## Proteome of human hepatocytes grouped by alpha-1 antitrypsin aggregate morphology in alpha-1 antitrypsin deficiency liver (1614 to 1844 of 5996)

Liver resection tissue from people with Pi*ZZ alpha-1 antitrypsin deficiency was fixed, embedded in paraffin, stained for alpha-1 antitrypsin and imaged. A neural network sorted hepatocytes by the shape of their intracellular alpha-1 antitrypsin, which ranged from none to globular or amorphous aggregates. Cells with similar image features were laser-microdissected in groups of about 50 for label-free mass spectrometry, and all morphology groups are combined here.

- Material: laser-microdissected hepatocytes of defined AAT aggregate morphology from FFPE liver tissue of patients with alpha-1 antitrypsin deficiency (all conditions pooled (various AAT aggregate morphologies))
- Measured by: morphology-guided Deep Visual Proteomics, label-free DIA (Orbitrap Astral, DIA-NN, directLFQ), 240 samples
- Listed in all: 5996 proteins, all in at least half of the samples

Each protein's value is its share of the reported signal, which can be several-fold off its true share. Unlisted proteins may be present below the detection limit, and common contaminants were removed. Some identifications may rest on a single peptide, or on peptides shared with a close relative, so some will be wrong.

| gene | accession | share (ppm) |
| --- | --- | --- |
| P4HA1 | P13674 | 59 |
| RPS11 | P62280 | 59 |
| PMM2 | O15305 | 59 |
| TRIP11 | Q15643 | 59 |
| EIF3K | Q9UBQ5 | 59 |
| UBE2L3 | P68036 | 59 |
| LIN7C | Q9NUP9 | 59 |
| SAR1A | Q9NR31 | 59 |
| TOR1AIP1 | Q5JTV8 | 58 |
| SNRPA1 | P09661 | 58 |
| RAB10 | P61026 | 58 |
| RALB | P11234 | 58 |
| TOMM40 | O96008 | 58 |
| PDCD6 | O75340 | 58 |
| SYNJ2BP | P57105 | 58 |
| YARS2 | Q9Y2Z4 | 58 |
| PDAP1 | Q13442 | 58 |
| NFIC | P08651 | 58 |
| GRPEL1 | Q9HAV7 | 58 |
| VPS36 | Q86VN1 | 58 |
| ITSN1 | Q15811 | 58 |
| RANGAP1 | P46060 | 58 |
| MRC1 | P22897 | 57 |
| TMEM126A | Q9H061 | 57 |
| NIBAN2 | Q96TA1 | 57 |
| TK2 | O00142 | 57 |
| FMO4 | P31512 | 57 |
| HPRT1 | P00492 | 57 |
| GPD2 | P43304 | 57 |
| TUBB6 | Q9BUF5 | 57 |
| CUL3 | Q13618 | 57 |
| RPS27L | Q71UM5 | 57 |
| VPS13A | Q96RL7 | 57 |
| ABCB4 | P21439 | 57 |
| SOD3 | P08294 | 57 |
| ROCK2 | O75116 | 57 |
| SF3A1 | Q15459 | 57 |
| EIF6 | P56537 | 57 |
| CAPRIN1 | Q14444 | 57 |
| ABCA8 | O94911 | 57 |
| PALS2 | Q9NZW5 | 57 |
| PRCP | P42785 | 56 |
| ELP3 | Q9H9T3 | 56 |
| XPNPEP1 | Q9NQW7 | 56 |
| TBC1D9B | Q66K14 | 56 |
| ACOT1 | Q86TX2 | 56 |
| PEF1 | Q9UBV8 | 56 |
| UFSP2 | Q9NUQ7 | 56 |
| HNRNPDL | O14979 | 56 |
| VPS4B | O75351 | 56 |
| LPGAT1 | Q92604 | 56 |
| ERAP2 | Q6P179 | 56 |
| MTAP | Q13126 | 56 |
| SGPL1 | O95470 | 56 |
| RILP | Q96NA2 | 56 |
| PARP9 | Q8IXQ6 | 56 |
| NDUFA12 | Q9UI09 | 56 |
| IFI35 | P80217 | 56 |
| ARMT1 | Q9H993 | 56 |
| GAPVD1 | Q14C86 | 56 |
| RO60 | P10155 | 56 |
| DNAJB11 | Q9UBS4 | 55 |
| ATP2B4 | P23634 | 55 |
| XYLB | O75191 | 55 |
| EIF3G | O75821 | 55 |
| EIF5B | O60841 | 55 |
| MRPL37 | Q9BZE1 | 55 |
| COQ7 | Q99807 | 55 |
| DMD | P11532 | 55 |
| RPA1 | P27694 | 55 |
| ARFGEF2 | Q9Y6D5 | 55 |
| FAM114A1 | Q8IWE2 | 55 |
| PACSIN2 | Q9UNF0 | 55 |
| HSPH1 | Q92598 | 55 |
| EHD1 | Q9H4M9 | 55 |
| CUL2 | Q13617 | 55 |
| TTR | P02766 | 55 |
| S100A8 | P05109 | 55 |
| COX5A | P20674 | 55 |
| DDI2 | Q5TDH0 | 55 |
| ANXA9 | O76027 | 54 |
| EMD | P50402 | 54 |
| RMND1 | Q9NWS8 | 54 |
| ACSS2 | Q9NR19 | 54 |
| TRAM1 | Q15629 | 54 |
| LSR | Q86X29 | 54 |
| MAIP1 | Q8WWC4 | 54 |
| IBA57 | Q5T440 | 54 |
| AGPAT2 | O15120 | 54 |
| ADAR | P55265 | 54 |
| DDX46 | Q7L014 | 54 |
| MRPL11 | Q9Y3B7 | 54 |
| RPRD1B | Q9NQG5 | 54 |
| PPP1CB | P62140 | 54 |
| RALY | Q9UKM9 | 54 |
| SPCS2 | Q15005 | 54 |
| ALG5 | Q9Y673 | 54 |
| PLCG2 | P16885 | 54 |
| SFN | P31947 | 54 |
| TPT1 | P13693 | 53 |
| CYP20A1 | Q6UW02 | 53 |
| OXSR1 | O95747 | 53 |
| DKC1 | O60832 | 53 |
| MRPS27 | Q92552 | 53 |
| SELENOO | Q9BVL4 | 53 |
| UROD | P06132 | 53 |
| CAB39 | Q9Y376 | 53 |
| UNC45A | Q9H3U1 | 53 |
| RAP2C | Q9Y3L5 | 53 |
| LAMC1 | P11047 | 53 |
| PNN | Q9H307 | 53 |
| CPPED1 | Q9BRF8 | 53 |
| EPB41 | P11171 | 53 |
| COX7C | P15954 | 53 |
| DHRS7B | Q6IAN0 | 53 |
| ACP1 | P24666 | 53 |
| HS1BP3 | Q53T59 | 53 |
| SEC14L4 | Q9UDX3 | 53 |
| KNG1 | P01042 | 53 |
| BUB3 | O43684 | 53 |
| SMC1A | Q14683 | 53 |
| SERPINB8 | P50452 | 53 |
| RPL30 | P62888 | 52 |
| EWSR1 | Q01844 | 52 |
| XRN2 | Q9H0D6 | 52 |
| GNA11 | P29992 | 52 |
| BZW1 | Q7L1Q6 | 52 |
| U2AF2 | P26368 | 52 |
| LNPK | Q9C0E8 | 52 |
| EIF4E | P06730 | 52 |
| EVA1A | Q9H8M9 | 52 |
| AP3D1 | O14617 | 52 |
| ATPAF1 | Q5TC12 | 52 |
| PSMC6 | P62333 | 52 |
| MRPS28 | Q9Y2Q9 | 52 |
| DDX42 | Q86XP3 | 52 |
| ARHGEF1 | Q92888 | 52 |
| ITGAV | P06756 | 52 |
| CHD4 | Q14839 | 52 |
| LAD1 | O00515 | 52 |
| SNU13 | P55769 | 52 |
| TMX2 | Q9Y320 | 51 |
| LACTB2 | Q53H82 | 51 |
| GGT1 | P19440 | 51 |
| ASGR2 | P07307 | 51 |
| NUP155 | O75694 | 51 |
| LSM8 | O95777 | 51 |
| MT-ND5 | P03915 | 51 |
| HPCAL1 | P37235 | 51 |
| WASHC5 | Q12768 | 51 |
| RANBP2 | P49792 | 51 |
| ABCB10 | Q9NRK6 | 51 |
| NOP2 | P46087 | 51 |
| MRPL15 | Q9P015 | 51 |
| USP47 | Q96K76 | 51 |
| CKAP5 | Q14008 | 51 |
| AMPD2 | Q01433 | 51 |
| GPS1 | Q13098 | 51 |
| PAFAH2 | Q99487 | 51 |
| S100A11 | P31949 | 51 |
| SYNE2 | Q8WXH0 | 51 |
| CLPB | Q9H078 | 50 |
| MYO1D | O94832 | 50 |
| PTPN23 | Q9H3S7 | 50 |
| DDRGK1 | Q96HY6 | 50 |
| ARPC5 | O15511 | 50 |
| PSPH | P78330 | 50 |
| ELP1 | O95163 | 50 |
| MTOR | P42345 | 50 |
| HDHD2 | Q9H0R4 | 50 |
| ITGA5 | P08648 | 50 |
| OAT | P04181 | 50 |
| UAP1 | Q16222 | 50 |
| EFHD2 | Q96C19 | 50 |
| MRPL12 | P52815 | 50 |
| CNPY2 | Q9Y2B0 | 50 |
| MPDU1 | O75352 | 50 |
| PDSS2 | Q86YH6 | 50 |
| PDE12 | Q6L8Q7 | 50 |
| CPD | O75976 | 50 |
| RBKS | Q9H477 | 50 |
| CNN3 | Q15417 | 50 |
| VARS2 | Q5ST30 | 50 |
| SART3 | Q15020 | 50 |
| SORBS3 | O60504 | 50 |
| ACOT4 | Q8N9L9 | 50 |
| CDH2 | P19022 | 50 |
| DDX23 | Q9BUQ8 | 50 |
| ICAM1 | P05362 | 50 |
| HIP1R | O75146 | 50 |
| CLIP1 | P30622 | 50 |
| GMPS | P49915 | 49 |
| FERMT3 | Q86UX7 | 49 |
| API5 | Q9BZZ5 | 49 |
| HTRA2 | O43464 | 49 |
| PRPSAP2 | O60256 | 49 |
| TACO1 | Q9BSH4 | 49 |
| FYCO1 | Q9BQS8 | 49 |
| MYG1 | Q9HB07 | 49 |
| CUL5 | Q93034 | 49 |
| DNAJB1 | P25685 | 49 |
| RAB32 | Q13637 | 49 |
| LARS2 | Q15031 | 49 |
| GOLGA2 | Q08379 | 49 |
| GLUL | P15104 | 49 |
| ACIN1 | Q9UKV3 | 49 |
| PBXIP1 | Q96AQ6 | 49 |
| DDX6 | P26196 | 49 |
| SH3BGRL | O75368 | 48 |
| EPS15 | P42566 | 48 |
| BCS1L | Q9Y276 | 48 |
| TMED2 | Q15363 | 48 |
| PTPN6 | P29350 | 48 |
| IMPA1 | P29218 | 48 |
| SPATA20 | Q8TB22 | 48 |
| TSFM | P43897 | 48 |
| MRPL45 | Q9BRJ2 | 48 |
| PUF60 | Q9UHX1 | 48 |
| APOOL | Q6UXV4 | 48 |
| GCLM | P48507 | 48 |
| GBF1 | Q92538 | 48 |
| SNX4 | O95219 | 48 |
| PNKD | Q8N490 | 48 |
| RSL1D1 | O76021 | 48 |
| VTA1 | Q9NP79 | 48 |
| MYO1E | Q12965 | 48 |
| STRAP | Q9Y3F4 | 48 |
| TSTD1 | Q8NFU3 | 48 |
| CFH | P08603 | 48 |
| SAT2 | Q96F10 | 48 |
| GBP1 | P32455 | 48 |